4-Chlorobenzoic acid

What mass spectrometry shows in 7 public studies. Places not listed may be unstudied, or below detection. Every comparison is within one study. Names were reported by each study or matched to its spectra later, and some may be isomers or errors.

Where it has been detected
* blood plasma (Homo sapiens) [4 studies]
* cecal contents (Mus musculus) [2 studies]
* mid small intestine contents (Mus musculus) [1 study]
* distal small intestine contents (Mus musculus) [1 study]
* colon contents (Mus musculus) [1 study]
* feces (microbial community with Homo sapiens) [1 study]